## Mrpl33 (Large ribosomal subunit protein bL33m) in Rattus norvegicus [A0A0G2K791]

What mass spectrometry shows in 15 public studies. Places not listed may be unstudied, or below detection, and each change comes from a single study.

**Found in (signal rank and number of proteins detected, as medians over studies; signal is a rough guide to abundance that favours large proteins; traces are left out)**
• heart left ventricle — #2000 of 3400 (1 study)
• atrial cardiomyocytes — #2300 of 4400 (1 study)
• R28 cells — #2300 of 4200 (1 study)
• heart — #3200 of 6500 (2 studies, 3100 to 3300)
• INS-1E cells — #4100 of 10000 (1 study)
• left ventricle — #3100 of 5400 (1 study)
• INS-1 cells — #3400 of 5000 (1 study)
• cultured neuronal cells — #4000 of 6300 (1 study)
• frontal cortex — #4600 of 6700 (1 study)
• primitive heart tube — #4900 of 7100 (1 study)
• hippocampus — #5800 of 8500 (2 studies, 5600 to 6000)

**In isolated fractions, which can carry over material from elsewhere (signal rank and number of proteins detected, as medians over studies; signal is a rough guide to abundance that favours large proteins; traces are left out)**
• INS-1E cells, membranes — #2200 of 9300 (1 study)

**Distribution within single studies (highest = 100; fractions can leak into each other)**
• left ventricle 100, right ventricle 46, right atrium 15
• fractions of INS-1E cells: membranes 100, whole 35, nucleus 30

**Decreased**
• neonatal rat ventricular myocytes in culture; Tbx18 transduction vs GFP transduction: 1.4-fold (n=5)

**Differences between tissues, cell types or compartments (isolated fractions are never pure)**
• femoral bone tissue of rats; defect callus with scaffold vs contralateral bone, diabetic rats, 21 days: 2.4-fold higher (n=4)
• Rattus norvegicus INS-1E cells; membrane fraction vs total lysate: 2.2-fold higher (n=3)